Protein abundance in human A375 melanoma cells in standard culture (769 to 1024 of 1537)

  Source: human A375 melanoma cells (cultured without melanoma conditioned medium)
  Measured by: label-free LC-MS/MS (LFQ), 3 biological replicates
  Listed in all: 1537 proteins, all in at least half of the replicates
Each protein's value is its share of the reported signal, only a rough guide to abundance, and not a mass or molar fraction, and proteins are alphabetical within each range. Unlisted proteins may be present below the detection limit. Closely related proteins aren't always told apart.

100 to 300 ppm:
AASDHPPT [Q9NRN7]; ACBD3 [Q9H3P7]; ACO1 [P21399]; ACP1 [P24666]; ACSL3 [O95573]; ACY1 [Q03154]; ALDH16A1 [Q8IZ83]; ALDH7A1 [P49419]; ANXA7 [P20073]; BCCIP [Q9P287].
BLVRA [P53004]; BTF3L4 [Q96K17]; CAMK2D [Q13557]; CD44 [P16070]; CDC42 [P60953]; CHMP4B [Q9H444]; CIAPIN1 [Q6FI81]; CNN3 [Q15417]; COPE [O14579]; COPS4 [Q9BT78].
COPZ1 [P61923]; CRIP2 [P52943]; CRK [P46108]; CTNNA1 [P35221]; CUL1 [Q13616]; CUL4B [Q13620]; CYCS [P99999]; DENR [O43583]; DNAJA2 [O60884]; DYNC1I2 [Q13409].
DYNLL1 [P63167]; ECPAS [Q5VYK3]; EEF1E1 [O43324]; EIF3M [Q7L2H7]; ELAVL1 [Q15717]; ERAP1 [Q9NZ08]; FAM120A [Q9NZB2]; FARSA [Q9Y285]; GLOD4 [Q9HC38]; GRHPR [Q9UBQ7].
GSK3B [P49841]; GSR [P00390]; H1-5 [P16401]; H3-5/H3C15/H3-4/… [Q6NXT2]; HNRNPA0 [Q13151]; HNRNPDL [O14979]; HSPD1 [P10809]; IFI16 [Q16666]; IGF2BP1 [Q9NZI8]; IPO7 [O95373].
IPO9 [Q96P70]; ITPA [Q9BY32]; JPT2 [Q9H910]; KYNU [Q16719]; LAMA4 [Q16363]; LAMB1 [P07942]; LMAN1 [P49257]; LRRC59 [Q96AG4]; MARCKS [P29966]; MCM2 [P49736].
MCM7 [P33993]; MDH2 [P40926]; MRI1 [Q9BV20]; MYCBP [Q99417]; NEDD8 [Q15843]; NFKB2 [Q00653]; NPLOC4 [Q8TAT6]; NSF [P46459]; OGFR [Q9NZT2]; P3H1 [Q32P28].
PAIP1 [Q9H074]; PAK2 [Q13177]; PDLIM7 [Q9NR12]; PEPD [P12955]; PFDN1 [O60925]; PFKM [P08237]; PFN2 [P35080]; PIN4 [Q9Y237]; PPID [Q08752]; PPP1R12A [O14974].
PPP5C [P53041]; PRKACA/PRKACB [P17612]; PRMT5 [O14744]; PSMD12 [O00232]; PSMD5 [Q16401]; PSPC1 [Q8WXF1]; PSPH [P78330]; RAP1GDS1 [P52306]; RBM3 [P98179]; RBM39 [Q14498].
RBMX/RBMXL1 [P38159]; REXO2 [Q9Y3B8]; RPS6KA3 [P51812]; SART3 [Q15020]; SCAMP3 [O14828]; SEC24C [P53992]; SH3BGRL [O75368]; SH3GL1 [Q99961]; SKP1 [P63208]; SMC4 [Q9NTJ3].
SNX12 [Q9UMY4]; SNX3 [O60493]; SOX10 [P56693]; SPARC [P09486]; SPR [P35270]; STAT3 [P40763]; STAU1 [O95793]; TIMP3 [P35625]; TMED10 [P49755]; TRIM25 [Q14258].
TSN [Q15631]; TSR1 [Q2NL82]; TTC1 [Q99614]; TUBG2/TUBG1 [Q9NRH3]; TXLNA [P40222]; TXNDC12 [O95881]; U2AF1/U2AF1L4 [Q01081]; UCHL5 [Q9Y5K5]; USP7 [Q93009]; VPS29 [Q9UBQ0].
ZNF207 [O43670].

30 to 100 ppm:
ABCF2 [Q9UG63]; ADK [P55263]; ADRM1 [Q16186]; AIMP2 [Q13155]; AKR7A2 [O43488]; ALYREF [Q86V81]; AP1B1 [Q10567]; AP1G1 [O43747]; AP1M1 [Q9BXS5]; AP2A1 [O95782]; APEH [P13798]; APMAP [Q9HDC9]; ARL3 [P36405]; ASNS [P08243]; ATP6V1B2 [P21281].
BAG2 [O95816]; BAX [Q07812]; CBFB [Q13951]; CCDC124 [Q96CT7]; CD59 [P13987]; CDK6 [Q00534]; CHD4 [Q14839]; CKAP4 [Q07065]; CKAP5 [Q14008]; CLINT1 [Q14677]; CNBP [P62633]; COASY [Q13057]; COL6A3 [P12111]; COPS2 [P61201]; COPS5 [Q92905].
CPNE1 [Q99829]; CPOX [P36551]; CRKL [P46109]; CRTAP [O75718]; CSK [P41240]; CTSD [P07339]; CYRIB [Q9NUQ9]; DAZAP1 [Q96EP5]; DHPS [P49366]; DNAJB11 [Q9UBS4]; DNAJC8 [O75937]; DNMT1 [P26358]; DPY30 [Q9C005]; DYNC1LI1 [Q9Y6G9]; EHD4 [Q9H223].
EIF4A3 [P38919]; EIF4EBP1 [Q13541]; EIF5B [O60841]; ERO1B [Q86YB8]; FDPS [P14324]; FTH1 [P02794]; GALNT2 [Q10471]; GET3 [O43681]; GFUS [Q13630]; GMPR2 [Q9P2T1]; GSTM3 [P21266]; H1-10 [Q92522]; HDAC2 [Q92769]; HEXIM1 [O94992]; HLA-DRA [P01903].
HMGN2 [P05204]; HNRNPA3 [P51991]; HSPBP1 [Q9NZL4]; HSPE1 [P61604]; ILK [Q13418]; KPNA3 [O00505]; LARP1 [Q6PKG0]; LPP [Q93052]; LRPAP1 [P30533]; MAGED2 [Q9UNF1]; MAP2K1 [Q02750]; MCFD2 [Q8NI22]; MCM4 [P33991]; MCM5 [P33992]; MEMO1 [Q9Y316].
MESD [Q14696]; MSH2 [P43246]; MT2A/MT1X/MT1G [P02795]; MYL1/MYL3 [P05976]; NAPA [P54920]; NCBP1 [Q09161]; NCKAP1 [Q9Y2A7]; NENF [Q9UMX5]; NID1 [P14543]; NMT1 [P30419]; NUTF2 [P61970]; OGA [O60502]; PAFAH1B3 [Q15102]; PBDC1 [Q9BVG4]; PDLIM1 [O00151].
PDS5B [Q9NTI5]; PFDN4 [Q9NQP4]; PMVK [Q15126]; POLR2H [P52434]; PPP2R2A/PPP2R2D [P63151]; PSMD10 [O75832]; PSMD14 [O00487]; PSMF1 [Q92530]; PURA [Q00577]; PURB [Q96QR8]; RAB2A/RAB2B [P61019]; RANBP3 [Q9H6Z4]; RBM12 [Q9NTZ6]; RCN2 [Q14257]; RPA3 [P35244].
S100B [P04271]; SARNP [P82979]; SF1 [Q15637]; SF3A2 [Q15428]; SF3B1 [O75533]; SF3B2 [Q13435]; SGTA [O43765]; SMU1 [Q2TAY7]; SNRNP200 [O75643]; SRSF11 [Q05519]; SRSF4 [Q08170]; SRSF7 [Q16629]; STK24/STK25 [Q9Y6E0]; SUMF2 [Q8NBJ7]; TARDBP [Q13148].
TCEA1 [P23193]; TES [Q9UGI8]; TMED2 [Q15363]; TMOD3 [Q9NYL9]; TMPO [P42166]; TRAF1 [Q13077]; UBA3 [Q8TBC4]; UBE2Z [Q9H832]; UBR4 [Q5T4S7]; UCHL3 [P15374]; UFM1 [P61960]; VPS26A [O75436]; VPS4A [Q9UN37]; WDR77 [Q9BQA1]; XPNPEP1 [Q9NQW7].